Human cytomegalovirus UL94, Cytoplasmic envelopment protein 2 [F5HAC7]

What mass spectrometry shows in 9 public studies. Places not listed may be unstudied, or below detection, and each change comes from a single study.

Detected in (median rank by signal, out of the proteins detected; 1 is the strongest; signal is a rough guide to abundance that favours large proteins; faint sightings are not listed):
- HFFF2 cells (Homo sapiens with Human betaherpesvirus 5) — no. 360 of 6800 (1 study)
- fibroblasts (Homo sapiens with human cytomegalovirus) — no. 680 of 6600 (1 study)
- HFFF-TERT fibroblasts (Homo sapiens with Human betaherpesvirus 5) — no. 1200 of 7000 (2 studies, 160 to 2300)
- HFFF-TERT fibroblasts (Homo sapiens with human cytomegalovirus) — no. 1800 of 5800 (1 study)

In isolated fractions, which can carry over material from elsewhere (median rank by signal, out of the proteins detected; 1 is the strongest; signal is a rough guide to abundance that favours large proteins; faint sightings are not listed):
- fibroblasts, virions (human cytomegalovirus with Homo sapiens) — no. 5 of 400 (1 study)
- virions (Human betaherpesvirus 5 with Homo sapiens) — no. 24 of 2300 (2 studies, 13 to 34)
- HF-TERT fibroblasts, cell surface (Homo sapiens with human cytomegalovirus) — no. 220 of 1700 (1 study)